## GMPR2 (GMP reductase 2), Homo sapiens [Q9P2T1] (entries 1 to 254 of 762)

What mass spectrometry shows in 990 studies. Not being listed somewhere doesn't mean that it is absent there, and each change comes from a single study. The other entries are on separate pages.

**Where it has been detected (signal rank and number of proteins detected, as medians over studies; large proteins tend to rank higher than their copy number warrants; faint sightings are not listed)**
nasal secretions: no. 310 of 1400 (1 study)
lens: no. 250 of 880 (2 studies, 240 to 270)
tear fluid: no. 460 of 2400 (7 studies, 270 to 790)
SW1463 cells: no. 980 of 8600 (1 study)
Hs68 cells: no. 380 of 1200 (1 study)
OV81.2 cells: no. 990 of 7200 (1 study)
prostate cancer organoids: no. 1000 of 7100 (1 study)
nasal epithelium ALI culture: no. 790 of 4300 (1 study)
articular chondrocytes: no. 1000 of 7200 (1 study)
SEM cells: no. 1100 of 8100 (1 study)
GSC456 glioblastoma stem cells: no. 1000 of 7000 (1 study)
differentiated neurons: no. 720 of 3200 (1 study)
nasal epithelium ALI culture (Homo sapiens with Severe acute respiratory syndrome coronavirus 2): no. 870 of 4300 (1 study)
H460 cells: no. 1100 of 6500 (1 study)
brainstem: no. 890 of 4000 (1 study)
metastatic pancreatic ductal adenocarcinoma tumor: no. 1200 of 7000 (1 study)
choroid plexus organoids: no. 1100 of 6300 (1 study)
frontal cortex: no. 920 of 4100 (3 studies, 880 to 1700)
NCI-H660 cells: no. 1400 of 9500 (1 study)
retinal pigment epithelium: no. 1200 of 7100 (1 study)
cartilage chondrocytes: no. 810 of 3100 (1 study)
coronary artery smooth muscle cells: no. 930 of 4000 (1 study)
valve interstitial cells: no. 1300 of 7600 (1 study)
anterior lens capsule: no. 1100 of 5500 (1 study)
liver spheroids: no. 1200 of 5900 (1 study)
SCC13 cells: no. 990 of 4400 (1 study)
ocular surface: no. 600 of 1600 (1 study)
CD34+ hematopoietic stem/progenitor cells: no. 1300 of 7000 (1 study)
mobilized peripheral blood CD34+ cells: no. 1500 of 8300 (1 study)
kidney tubules: no. 1100 of 5000 (1 study)
limbal epithelial stem cells: no. 1000 of 4100 (1 study)
iPSC-derived retinal pigment epithelium: no. 1400 of 7600 (1 study)
stratum corneum: no. 980 of 3500 (1 study)
thyroid gland: no. 1100 of 4000 (1 study)
skin mast cells: no. 910 of 2900 (1 study)
fibroblasts (Homo sapiens with human cytomegalovirus): no. 1400 of 6600 (1 study)
EA.hy926 cells: no. 1500 of 7900 (2 studies, 940 to 2100)
low-grade serous ovarian carcinoma cell lines: no. 1300 of 5500 (1 study)
LS180 cells: no. 1800 of 11000 (1 study)
NCI-H2030 cells: no. 1300 of 5600 (2 studies, 830 to 1800)
KM12L4a cells: no. 1300 of 5600 (1 study)
substantia nigra: no. 1200 of 4800 (3 studies, 950 to 2200)
mammary epithelial and breast cancer cell lines: no. 1200 of 4300 (1 study)
pancreatic neuroendocrine neoplasm: no. 1500 of 7000 (1 study)
CD4+CCR6+ T cells: no. 1300 of 5000 (1 study)
dorsolateral prefrontal cortex: no. 980 of 2800 (1 study)
differentiated neural progenitor cells: no. 1400 of 5900 (1 study)
A673 cells: no. 1400 of 5900 (2 studies)
SGBS preadipocytes: no. 950 of 2600 (1 study)
SK-MEL-147 cells: no. 1700 of 8000 (1 study)
leukemic stem/progenitor cells: no. 1600 of 7800 (1 study)
memory T cells: no. 1400 of 5500 (1 study)
midbrain organoids: no. 1500 of 6300 (1 study)
ovarian carcinoma: no. 1200 of 4400 (1 study)
meibomian gland carcinoma cells: no. 1100 of 3800 (1 study)
iPSC-derived microglia: no. 1500 of 6700 (2 studies, 1400 to 1700)
medulla oblongata: no. 1000 of 2900 (1 study)
pelvis bone marrow: no. 1400 of 5500 (1 study)
adipose tissue mast cells: no. 1000 of 3000 (1 study)
KM12C cells: no. 1600 of 6800 (1 study)
CD8+ T cell clones: no. 1000 of 2800 (1 study)
placenta barrier model: no. 1600 of 7000 (1 study)
SK-MEL-2 cells: no. 1600 of 6600 (1 study)
cultured adipocytes: no. 1500 of 6000 (1 study)
telencephalic organoids: no. 1500 of 5900 (1 study)
T2 cells: no. 1300 of 4700 (1 study)
red blood cells: no. 570 of 840 (1 study)
gingival fibroblasts (Homo sapiens with Human alphaherpesvirus 1): no. 1400 of 5200 (1 study)
neuroepithelial stem cells: no. 1100 of 3200 (1 study)
head and neck squamous cell carcinoma tumor: no. 1900 of 9200 (1 study)
epidermis: no. 1000 of 2600 (1 study)
thoracic aorta: no. 1600 of 6800 (1 study)
skull: no. 1300 of 4200 (2 studies, 1000 to 1600)
thrombus: no. 850 of 1800 (2 studies, 680 to 1000)
pancreatic stroma: no. 910 of 2000 (1 study)
rectal cancer: no. 1300 of 4000 (1 study)
synovial fibroblasts: no. 1300 of 4100 (2 studies, 670 to 2000)
naive T cells: no. 1500 of 5400 (1 study)
pelvis: no. 1500 of 5400 (1 study)
nasal mucosa: no. 1300 of 4000 (1 study)
kidney cortex: no. 1400 of 4600 (2 studies, 1100 to 1700)
blood platelets: no. 1200 of 3200 (3 studies, 750 to 1700)
aortic endothelial cells: no. 1600 of 6100 (2 studies, 1200 to 2100)
luminal progenitor cells: no. 1600 of 5800 (1 study)
KM12SM cells: no. 1700 of 6700 (1 study)
LPS141 cells: no. 1700 of 6600 (1 study)
tumor: no. 1700 of 6200 (1 study)
NBL-S cells: no. 1300 of 3900 (1 study)
IMR-90 cells: no. 1800 of 7500 (1 study)
white matter: no. 1300 of 3600 (3 studies, 1200 to 1800)
kidney: no. 1300 of 3600 (6 studies, 840 to 2600)
LM2 cells: no. 1800 of 7400 (1 study)
microglia: no. 1800 of 7200 (1 study)
bronchial epithelial cells: no. 1400 of 4600 (2 studies)
LS1034 cells: no. 1900 of 7900 (1 study)
prefrontal cortex: no. 1500 of 5100 (2 studies, 710 to 2300)
pleura: no. 1600 of 5500 (1 study)
endothelial colony forming cells: no. 1900 of 8300 (1 study)
mesenchymal stem cells: no. 1700 of 6300 (3 studies, 1500 to 1800)
lung microvascular endothelial cells: no. 1500 of 4600 (1 study)
alveolar type 2 epithelial cells: no. 1100 of 2600 (1 study)
endothelial cells: no. 1400 of 4300 (1 study)
upper respiratory tract swabs (Homo sapiens with Severe acute respiratory syndrome coronavirus 2): no. 750 of 1200 (1 study)
T cells: no. 1300 of 3500 (6 studies, 790 to 2000)
bronchoalveolar lavage fluid: no. 800 of 1400 (2 studies, 610 to 980)
Merkel cell carcinoma xenograft tumor (Homo sapiens with Mus musculus): no. 2200 of 11000 (1 study)
urothelial cells: no. 1900 of 7500 (1 study)
adrenal gland: no. 1500 of 4900 (2 studies, 1200 to 1800)
liver endothelial cells: no. 2000 of 8400 (1 study)
renal proximal tubular epithelial cells: no. 1900 of 7500 (1 study)
TEX cells: no. 1800 of 6800 (1 study)
renal proximal tubular epithelial cells (Homo sapiens with BK polyomavirus): no. 1900 of 7500 (1 study)
BT-474 cells: no. 1700 of 6100 (3 studies, 1200 to 2300)
RD cells (Homo sapiens with Enterovirus A71): no. 1100 of 2600 (1 study)
LX-2 cells: no. 1900 of 7300 (2 studies, 1700 to 2000)
bronchial epithelial cells (Homo sapiens with Severe acute respiratory syndrome coronavirus 2): no. 1600 of 5400 (1 study)
enteroids: no. 1700 of 6300 (1 study)
hepatocytes: no. 1400 of 4100 (7 studies, 1200 to 2900)
intestinal organoid monolayers (Homo sapiens with microbial community): no. 1800 of 6300 (1 study)
hTERT RPE-1 cells: no. 1900 of 7100 (3 studies, 1600 to 3000)
blood: no. 1300 of 3400 (1 study)
HaCaT cells (Homo sapiens with Human alphaherpesvirus 1): no. 1700 of 5800 (1 study)
HaCaT cells: no. 1700 of 5800 (5 studies, 1600 to 3700)
bronchial epithelial cells (Homo sapiens with Severe acute respiratory syndrome-related coronavirus): no. 1600 of 5400 (1 study)
colon: no. 1500 of 4400 (5 studies, 530 to 2600)
organotypic epidermis: no. 1800 of 6700 (1 study)
AML cells: no. 1700 of 5800 (4 studies, 1100 to 2500)
B cells: no. 1500 of 4400 (2 studies, 1300 to 1700)
urothelial cells (Homo sapiens with BK polyomavirus): no. 1900 of 7500 (1 study)
MDA-MB-415 cells: no. 1400 of 4000 (1 study)
NCI-H838 cells: no. 1200 of 3100 (1 study)
olfactory mucosa: no. 1300 of 3300 (1 study)
breast: no. 1500 of 4200 (4 studies, 49 to 2400)
bone marrow plasma cells: no. 1600 of 4900 (2 studies, 1400 to 1800)
carotid artery: no. 1000 of 2200 (1 study)
tumor interstitial fluid: no. 1100 of 2200 (1 study)
visceral adipose tissue: no. 900 of 1600 (1 study)
Ewing sarcoma cells: no. 1900 of 7300 (1 study)
cardiac endothelial cells: no. 2100 of 8400 (1 study)
meninges: no. 1200 of 2800 (2 studies)
kidney tubulointerstitium: no. 1900 of 6800 (1 study)
blood outgrowth endothelial cells: no. 2100 of 8300 (1 study)
tear fluid and conjunctival cells: no. 750 of 1100 (1 study)
NCH82 cells: no. 1200 of 2600 (1 study)
CD8+ T cells: no. 1100 of 2500 (2 studies, 710 to 1600)
HFFF-TERT fibroblasts: no. 1900 of 6900 (2 studies, 1800 to 2000)
Ishikawa cells: no. 1900 of 6800 (1 study)
metastatic tumor: no. 1000 of 2100 (1 study)
liver: no. 1600 of 4700 (19 studies, middle half 1400 to 1900)
RS4;11 cells: no. 1800 of 5800 (1 study)
Caco-2 cells: no. 1600 of 4900 (6 studies, 1100 to 3400)
HepG2 cells: no. 1800 of 6200 (19 studies, middle half 1100 to 2200)
pancreatic cancer cells: no. 1900 of 7000 (2 studies, 1400 to 2500)
cultured breast cell line: no. 1900 of 6900 (1 study)
Kasumi-1 cells: no. 1600 of 4500 (3 studies, 1300 to 2000)
myoblasts: no. 1300 of 3400 (1 study)
neural progenitor cells: no. 1900 of 6500 (4 studies, 1400 to 2300)
MV4-11 cells: no. 1900 of 6700 (5 studies, 1500 to 2200)
1321N1 cells: no. 2400 of 11000 (1 study)
SNU-387 cells: no. 1900 of 6300 (2 studies, 970 to 2700)
SW1990 cells: no. 2000 of 7000 (1 study)
endometrium: no. 1500 of 4000 (1 study)
A2780 cells: no. 2000 of 7300 (3 studies, 1900 to 3000)
lymphoma cell lines: no. 2300 of 9100 (1 study)
OKF6/TERT1 cells: no. 1500 of 4100 (1 study)
primary hepatocytes: no. 1700 of 5400 (2 studies, 1700 to 1800)
pancreatic islets: no. 1600 of 4700 (3 studies, 1500 to 2200)
bladder cancer cell lines: no. 1700 of 4900 (1 study)
kidney endothelial cells: no. 2200 of 8500 (1 study)
RKO cells: no. 1800 of 5600 (8 studies, middle half 1400 to 2700)
cerebral cortex: no. 1800 of 5500 (5 studies, 540 to 1900)
HepAD38 cells: no. 1600 of 4400 (1 study)
brain endothelial cells: no. 2200 of 8500 (1 study)
epidermal keratinocytes: no. 840 of 1200 (1 study)
Jurkat cells: no. 1900 of 6300 (16 studies, middle half 1400 to 2800)
platelets: no. 1400 of 3500 (4 studies, 1000 to 1900)
QH cells: no. 1400 of 3500 (1 study)
BT40 cells: no. 1700 of 4600 (1 study)
Flp-In T-REx 293 cells: no. 2200 of 8300 (1 study)
intestinal epithelial cell monolayers: no. 1800 of 5500 (1 study)
coronary artery endothelial cells: no. 1700 of 4700 (3 studies, 1400 to 2400)
HFFF-TERT fibroblasts (Homo sapiens with Vaccinia virus): no. 2000 of 6900 (2 studies, 1900 to 2200)
HCC1937 cells: no. 1600 of 4100 (1 study)
HEK293 Flp-In cells: no. 2300 of 8400 (1 study)
dermal fibroblasts: no. 1900 of 5700 (9 studies, middle half 1700 to 2000)
RPE1 cells: no. 1700 of 4600 (3 studies, 1700 to 2400)
internal thoracic artery endothelial cells: no. 1400 of 3000 (1 study)
ovarian tumor: no. 2100 of 7300 (3 studies, 1800 to 2400)
1BR3-hTERT cells: no. 2100 of 7400 (1 study)
colon goblet cells: no. 2000 of 6800 (1 study)
monocyte-derived macrophages: no. 1900 of 5700 (7 studies, 1400 to 4600)
motor cortex: no. 1400 of 3000 (1 study)
lung endothelial cells: no. 2300 of 8500 (1 study)
T-ALL cells: no. 2200 of 7500 (1 study)
myoblasts (Homo sapiens with Zika virus): no. 1400 of 3300 (1 study)
thymus: no. 1400 of 3100 (1 study)
hepatocyte spheroids: no. 1500 of 3700 (1 study)
keratinocytes: no. 1600 of 4000 (5 studies, 1300 to 2400)
subcutaneous adipose tissue: no. 1600 of 3900 (3 studies, 1000 to 2100)
DAOY cells: no. 1900 of 5900 (2 studies, 1500 to 2400)
umbilical vein endothelial cells: no. 1900 of 5600 (4 studies, 970 to 2300)
jejunal enterocytes: no. 2000 of 6200 (1 study)
vertebra bone marrow: no. 1900 of 5400 (1 study)
SCaBER cells: no. 1900 of 5400 (1 study)
astrocytes (Homo sapiens with Severe acute respiratory syndrome coronavirus 2): no. 1900 of 5600 (1 study)
peripheral blood leukocytes: no. 1600 of 4100 (1 study)
exocrine pancreas: no. 2000 of 5800 (2 studies, 1700 to 2300)
SK-MEL-28 cells: no. 2700 of 11000 (1 study)
kidney tubular epithelial cells: no. 2500 of 9200 (1 study)
hippocampus: no. 1700 of 4200 (3 studies, 1300 to 2300)
peripheral blood mononuclear cells: no. 2000 of 5900 (5 studies, 1400 to 2600)
ALL-SIL cells: no. 1500 of 3300 (1 study)
liver metastasis: no. 2200 of 7000 (1 study)
patient-derived tumoroids: no. 2100 of 6600 (1 study)
pancreatic tumor: no. 2400 of 8200 (2 studies, 1900 to 2900)
HEL cells: no. 1900 of 5500 (1 study)
Mast97 cells: no. 2400 of 8700 (1 study)
vertebra: no. 2000 of 5700 (1 study)
skin organoid epidermis: no. 2200 of 7100 (1 study)
Ramos cells: no. 1800 of 4500 (5 studies, 1600 to 1900)
premotor cortex: no. 1600 of 3700 (1 study)
lung tumor: no. 2100 of 6600 (3 studies, 1700 to 2900)
cervical squamous cell carcinoma cells: no. 2100 of 6300 (1 study)
PANC-1 and stellate cell co-culture: no. 1200 of 2200 (1 study)
OCI-AML3 cells: no. 1700 of 4300 (3 studies, 1500 to 2300)
MCF10A cells: no. 2100 of 6300 (7 studies, 1800 to 4400)
neutrophils: no. 1600 of 3900 (2 studies, 1300 to 2000)
BJ-5ta cells: no. 2100 of 6400 (1 study)
uterine fluid: no. 1300 of 2400 (1 study)
parietal cortex: no. 1600 of 3700 (1 study)
HFFF-TERT fibroblasts (Homo sapiens with human cytomegalovirus): no. 2000 of 5800 (1 study)
brain microvascular endothelial cells: no. 1800 of 4900 (5 studies, 1200 to 3200)
OVCAR-3 cells: no. 2500 of 8700 (2 studies, 2400 to 2500)
OVCAR-8 cells: no. 2100 of 6300 (2 studies, 1700 to 2500)
brain organoids (Homo sapiens with Oropouche virus): no. 1900 of 5200 (1 study)
induced neurons: no. 2300 of 7600 (3 studies, 960 to 3600)
SH-SY5Y cells: no. 2300 of 7500 (12 studies, middle half 2000 to 2700)
brain: no. 1800 of 4700 (5 studies, 990 to 2100)
AML blasts: no. 2000 of 5800 (2 studies, 1400 to 2700)
induced pluripotent stem cells: no. 2400 of 7700 (14 studies, middle half 2100 to 3600)
THP-1 cells: no. 2100 of 6000 (11 studies, middle half 1900 to 2800)
iPSC-derived cardiomyocytes: no. 2200 of 6400 (4 studies, 1100 to 3500)
astrocytes (Homo sapiens with Human immunodeficiency virus 1 with Severe acute respiratory syndrome coronavirus 2): no. 2000 of 5600 (1 study)
HCCLM3 cells: no. 2100 of 5800 (1 study)
skin: no. 1600 of 3600 (8 studies, middle half 1200 to 1900)
HUVEC: no. 2100 of 6300 (6 studies, 1100 to 3300)
JeKo-1 cells: no. 2000 of 5500 (1 study)
embryoid bodies: no. 2300 of 7200 (1 study)
SU-DIPGXIII cells: no. 1400 of 2600 (1 study)
SW480 cells: no. 2200 of 6700 (8 studies, middle half 1500 to 2500)
honeycomb cyst airway: no. 1600 of 3500 (1 study)
NLF cells: no. 1600 of 3600 (1 study)
cholangiocytes: no. 2400 of 7500 (1 study)
small airway: no. 1400 of 2600 (1 study)